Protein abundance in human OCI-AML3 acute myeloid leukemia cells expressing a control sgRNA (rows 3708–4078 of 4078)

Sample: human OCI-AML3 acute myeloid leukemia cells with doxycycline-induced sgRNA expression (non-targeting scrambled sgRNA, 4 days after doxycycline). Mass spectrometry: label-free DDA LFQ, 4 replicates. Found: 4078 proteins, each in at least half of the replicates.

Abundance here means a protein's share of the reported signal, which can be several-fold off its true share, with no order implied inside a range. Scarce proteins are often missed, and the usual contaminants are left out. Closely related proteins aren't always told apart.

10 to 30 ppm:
- ABHD12
- ABHD17B
- ACOX3
- ADA
- AFF1
- AGTPBP1
- AKAP1
- AKAP13
- ALKBH5
- ANKMY2
- ASF1A
- ATP6AP2
- ATPAF1
- BCAP29
- BDH2
- BLTP3B
- BPTF
- BRD8
- C3orf38
- CBR4
- CCNA2
- CCZ1/CCZ1B
- CDC42SE2
- CENPF
- CHD8
- CHP1
- CMTR1
- COMMD7
- COQ3
- CXorf38
- DDX49
- DESI1
- DPH6
- DUSP3
- EEF1A2
- EHMT1
- EIF4ENIF1
- ERAL1
- ESS2
- EXOC5
- FLYWCH2
- FN3KRP
- GFER
- GIPC1
- GIT1
- GLMN
- GOSR2
- GSTM2
- GTF2E2
- GTF2H4
- HARS2
- HAUS6
- HELLS
- HMGN5
- HTT
- IBA57
- IFRD2
- ING1
- IRAG2
- IREB2
- ISG15
- ITPK1
- JUNB
- KIF23
- KIF4A/KIF4B
- LAMTOR2
- LGALS8
- LNPK
- LRCH1
- MCAT
- MED1
- MED24
- METTL26
- MIA2/CTAGE1
- MIER1
- MLKL
- MYO18A
- MYO9B
- NAGK
- NCAPH2
- NCOR1
- NEDD4L
- NFYC
- NIBAN1
- NISCH
- NOP10
- OPTN
- OXNAD1
- PCIF1
- PDCD2
- PDP1
- PDPK1/PDPK2P
- PECAM1
- PHC2
- PLPPR3
- POLR3A
- PPFIBP1
- PRKACB
- PRKD2
- PRUNE1
- PYROXD1
- RAB22A
- RAB44
- RAB9A/RAB9B
- RBM33
- RFT1
- RHOT1
- RINT1
- RPS6KA5
- RRN3/RRN3P2
- SDF2
- SEC11C
- SETD1A
- SKP2
- SLC16A7
- SLC27A4
- SLC2A5
- SLC4A7
- SMG8
- SMG9
- STK38
- SUDS3
- SUN1
- TBP/TBPL2
- TDP2
- THEMIS2
- TIMM8B
- TMED4
- TMEM161A
- TMEM222
- TMEM68
- TMEM87B
- TONSL
- TPCN1
- TTI2
- UBA7
- UBAC1
- USP32
- USP8
- VPS36
- VPS39
- VTI1B
- WRAP53
- YJU2
- ZMYM2
- ZMYM3
- ZNF143
- ZNF217
- ZWINT
- ZZEF1

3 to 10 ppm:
- ABCC4
- ACBD6
- ACP3
- ADGRL2
- AFG2B
- AFTPH
- AGFG2
- AGPAT2
- AIDA
- ALDH5A1
- ANKRD52
- ANLN
- ARAF
- ARHGAP25
- ARHGAP27
- ARID1B
- ARID4B
- ASAP1
- ASCC1
- ATG9A
- AURKA
- B3GALT6
- B3GNT2
- BAG1
- BARGIN
- BCL7C
- BNIP1
- BNIP2
- BUD13
- C1orf52
- CBX8
- CCDC137
- CCDC43
- CCDC51
- CCDC90B
- CCDC97
- CCNB2
- CDC20
- CDKAL1
- CENPM
- CEP85
- CHTF18
- CHUK
- CIT
- CMTM6
- CNST
- CPD
- CRTC2
- CTU1
- CTU2
- DDAH2
- DENND10/DENND10P1
- DNAJB12
- DPH1
- DUS2
- EIF2AK4
- EIPR1
- ENG
- EP400
- EPDR1
- ERCC5
- ERGIC1
- ERGIC3
- FAHD1
- FAHD2A/FAHD2B
- FAM120B
- FANCD2
- FASTKD3
- FES
- FHOD1
- FMR1
- FNBP4
- GALNT1
- GHDC
- GINS1
- GLE1
- GMEB1
- GPCPD1
- GPR89B/GPR89A
- GTF2H1
- H1-0
- HACD2
- HACL1
- HAUS5
- HAUS7
- HDDC3
- HECTD3
- HLTF
- HMG20A
- HMOX1
- HSD11B1
- HSD17B7
- ING5/ING4
- INTS10
- INTS5
- ISCA2
- KCTD5
- KDM2A
- KIN
- KNSTRN
- L2HGDH
- LGALS12
- LPCAT4
- MAEA
- MAP2K7
- MAP3K4
- MAP3K7
- MARCHF5
- MARS2
- MECR
- MED12
- MED15
- MEFV
- MICALL1
- MNAT1
- MON2
- MPC2
- MRPS28
- MTERF3
- MVK
- NAA35
- NAA40
- NAT1
- NAT14
- NBAS
- NCK2
- NCKIPSD
- NDC80
- NDUFC2
- NEMF
- NF2
- NOA1
- NR2C2AP
- NSMCE3
- OBI1
- OSBPL11
- OSGEPL1
- PARG
- PATZ1
- PCCA
- PDLIM2
- PIK3C2A
- PISD
- PLA2G15
- PMF1
- POLB
- POLR3B
- POLR3G
- PPP1R21
- PRPF39
- PRPSAP1
- PRR14L
- PTDSS2
- PTGIS
- PTGR2
- PXMP2
- RAB7B
- RABIF
- RAD1
- RASSF4
- REPIN1
- RETSAT
- REXO4
- RFLNB
- RGS14
- RNASE6
- RNF123
- RNF25
- RPAP1
- SCARB1
- SDSL
- SFMBT2
- SIGLEC7
- SKA3
- SLC25A40
- SLC26A6
- SLC31A1
- SMARCD1
- SMC6
- SMG5
- SMYD5
- SNF8
- SNRNP27
- SNX8
- STARD9
- SURF1
- SYNRG
- TAF2
- TAP1
- TAP2
- TDRD7
- THAP11
- THEM6
- THG1L
- TLK2
- TM9SF1
- TMC6
- TMEM192
- TRIM38
- TSSC4
- TTC33
- TUBGCP4
- TUT4
- UAP1L1
- UBL7
- UBQLN2
- UNCX
- USP11
- VPS37A
- VRK3
- WDR6
- YTHDC2
- ZC3H7B
- ZFPL1
- ZNF131
- ZNF512
- ZNF706
- ZNHIT2

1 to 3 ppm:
- HEATR5B
- RECQL4
- TYK2